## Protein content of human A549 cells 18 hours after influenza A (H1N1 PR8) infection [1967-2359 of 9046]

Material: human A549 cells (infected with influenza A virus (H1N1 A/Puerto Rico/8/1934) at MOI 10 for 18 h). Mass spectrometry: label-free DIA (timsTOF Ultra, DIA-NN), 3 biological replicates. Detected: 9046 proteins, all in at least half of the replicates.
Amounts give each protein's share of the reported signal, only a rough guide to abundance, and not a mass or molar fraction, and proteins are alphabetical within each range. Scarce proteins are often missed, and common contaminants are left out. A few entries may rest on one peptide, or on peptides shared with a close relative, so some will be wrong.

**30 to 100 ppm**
AACS; AAGAB; AASDHPPT; ACAD9; ACADS; ACAT2; ACSL1; ACTR10; ACTR1B; ADD1; ADD2; ADSL; AFG3L2; AGTRAP; AKR1C1; AKR7A2; AKT1S1; AKT2; ALDH4A1; ALDH6A1; ALG5; ANKFY1.
ANXA10; ANXA13; AP1B1; APOL4; ARFIP2; ARHGEF1; ATP11C; ATP1B1; ATP2B2; ATP5PF; ATP6AP2; ATP6V1H; BET1; BPNT2; BRI3BP; BUD23; BYSL; C11orf54; C11orf68; C8orf33; CAVIN2; CCDC25.
CCS; CD2AP; CD9; CDC23; CDC37L1; CDC42BPB; CEP120; CERS2; CHD1; CHD4; CHERP; CHMP3; CKS2; CLPTM1L; CLPX; CNOT9; COPS6; COX6C; CPSF2; CRAT; CREB1; CRTAP.
CSNK1A1; CSNK2A2; CTBP1; CTPS2; CTR9; CTSC; CUL1; CYFIP1; DBNL; DBT; DCAF7; DCTN4; DDB2; DDX24; DDX39A; DDX56; DENND4C; DHRS3; DHX36; DNAJC11; DNTTIP2; DOCK1.
DR1; DUSP23; DUT; DYNC1LI1; ECPAS; EDF1; EEA1; EHD4; EI24; EIF1AY; EIF4E; EIF6; ELMOD2; EMC10; EPHA2; EPN1; EPS15L1; ERCC6L; ERI1; ERI3; EXOC8; FADS2.
FAM114A2; FAR1; FERMT2; FGD4; FHL2; FLNC; FNTA; FXR2; GALNT1; GDAP1; GLRX5; GNAI3; GNAQ; GOLPH3; GOLPH3L; GPCPD1; GPKOW; GRWD1; GULP1; HAGH; HDHD5; HEBP2.
HELZ2; HERC5; HIP1; HLA-H; HMBS; HMGN1; HRAS; HSP90AB2P; HYPK; IFT25; IFT56; IKBKB; INPP4B; INPPL1; IPO9; IQGAP2; IRAK2; IRF2BP2; ITPA; JTB; KAT8; KIF2A.
KLHL9; KRR1; LAMB1; LAMC1; LAMTOR3; LARP4; LCLAT1; LEMD2; LIG3; MACF1; MAPK14; MBD2; MFAP1; MIA3; MINPP1; MISP; MMAB; MMGT1; MOGS; MORF4L1; MORF4L2; MPDU1.
MRPL17; MRPL23; MRPL27; MRPL3; MRPL37; MRPL38; MRPL39; MRPL41; MRPL45; MRPL46; MRPL47; MRPL55; MRPL58; MRPS10; MRPS21; MRPS26; MRPS28; MRPS31; MRPS35; MRPS6; MT-ATP6; MTCH1.
MTHFS; MTX2; MVD; MYO6; NAA25; NADK2; NCAPD2; NCAPH; NCOA5; NCSTN; NDUFAF2; NDUFAF3; NDUFB11; NELFB; NENF; NFS1; NHERF2; NIF3L1; NIPSNAP3A; NKRF; NME3; NOC2L.
NOL10; NT5E; NUFIP2; NUP133; NUP155; NUP214; NXF1; OXA1L; PABPC4; PAF1; PAPOLA; PARD3; PC; PCCA; PDCD11; PDS5A; PDS5B; PEF1; PGM3; PGP; PIK3R1; PLOD3.
PML; POLE3; PON3; PPAT; PPP1R7; PPP2R5D; PPP3R1; PPP4C; PPP6R1; PRKACB; PRKAR1A; PRKRA; PRP4K; PRPF31; PRPF40A; PRRC2C; PTPN12; PTTG1IP; PUDP; PUM3; QKI; RAB4A.
RAB8B; RAP1B; RAP1GDS1; RBBP6; RBBP9; RBIS; RBM22; RBM42; RCC2; RCL1; RDH10; RELA; RNMT; ROCK2; RPIA; RPRD1B; RRAGA; RRM2B; RSAD2; RUFY1; SCFD1; SCO1.
SCPEP1; SCYL2; SERF2; SF3B5; SFXN3; SGPL1; SHPRH; SLC25A22; SLC30A7; SLC35A4; SLC35B2; SLC47A1; SLIRP; SLTM; SMAD3; SMARCD2; SMARCE1; SMC4; SNRPA1; SNRPF; SNX7; SON.
SPAG7; SPATS2L; SPG21; SPINT2; SQLE; SRRM2; SRXN1; STK39; STX4; STXBP3; SUCLG1; SULT1A1; SUMF2; SUMO3; SUPT6H; SVIL; SWAP70; SZRD1; TACC1; TACO1; TAOK1; TBC1D15.
TBC1D8; TBK1; TBL2; TFB2M; TGFB1I1; THOC3; THOP1; THUMPD3; TKTL2; TMED4; TMEM11; TMTC3; TMX2; TMX3; TNFAIP2; TNKS1BP1; TOLLIP; TOM1L1; TOMM34; TPP2; TRAPPC10; TRIM16.
TRIM47; TRIP13; TRIQK; TRIR; TRMT1L; TRNT1; TRRAP; TSG101; TSN; TSNAX; TSR1; TTLL12; TUBG1; U2SURP; UBE2G1; UBE2L6; UBE2O; UBE2S; UBE4A; UBTF; UCHL5; UCK2.
UFL1; UQCRH; UQCRQ; USP8; UTP11; UTP3; UTP4; UTRN; VRK1; WDR36; WDR4; WDR43; WDR45; WTAP; XPO5; YARS2; YLPM1; YTHDC1; ZC3H15.